# Keratin, type II cytoskeletal 7 (Krt7) in Rattus norvegicus

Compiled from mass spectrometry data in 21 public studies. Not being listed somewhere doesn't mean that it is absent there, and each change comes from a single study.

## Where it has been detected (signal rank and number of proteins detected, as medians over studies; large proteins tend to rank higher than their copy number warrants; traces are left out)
* submandibular gland — no. 31 of 4700 (1 study)
* prostate — no. 71 of 3900 (1 study)
* colon — no. 160 of 1800 (1 study)
* lung — no. 290 of 5100 (3 studies, 230 to 1000)
* thymus — no. 470 of 3800 (1 study)
* kidney — no. 1300 of 4000 (6 studies, 1000 to 1800)
* kidney tubules — no. 1600 of 5900 (1 study)
* neurointermediate lobe of pituitary — no. 2300 of 7400 (2 studies, 1600 to 3000)
* INS-1 cells — no. 1900 of 5000 (1 study)
* PC12 cells — no. 1600 of 3600 (1 study)
* INS-1 832/13 cells — no. 2300 of 3200 (1 study)
* cardiomyocytes — no. 3100 of 5500 (1 study)
* INS-1E cells — no. 4400 of 10000 (1 study)
* glomerulus — no. 3700 of 6200 (1 study)
* heart primordium — no. 4700 of 7200 (1 study)

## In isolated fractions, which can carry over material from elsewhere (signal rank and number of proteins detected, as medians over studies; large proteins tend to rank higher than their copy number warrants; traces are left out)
* INS-1E cells, nucleus — no. 2400 of 9300 (1 study)

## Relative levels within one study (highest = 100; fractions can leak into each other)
* lung 100, kidney 16, spleen 2, liver 1
* lung 100, kidney 13
* fractions of INS-1E cells: nucleus 100, cytoplasm 75, whole 37, membranes 10

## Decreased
* thapsigargin 200 nM (16 h) vs untreated, in rat INS-1E insulinoma cells: 1.9-fold (n=2)
* thapsigargin 200 nM (24 h) vs untreated, in rat INS-1E insulinoma cells: 1.6-fold (n=2)

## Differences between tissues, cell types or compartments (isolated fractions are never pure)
* membrane fraction vs total lysate, in Rattus norvegicus INS-1E cells: 4.6-fold lower (n=3)
* nucleus vs total lysate, in Rattus norvegicus INS-1E cells: 2.6-fold higher (n=3)
* kidney vs lung, in Rattus norvegicus: 5.6-fold lower (n=8, technical repeats)
* lung vs kidney, in Rattus norvegicus: 7.4-fold higher (n=4)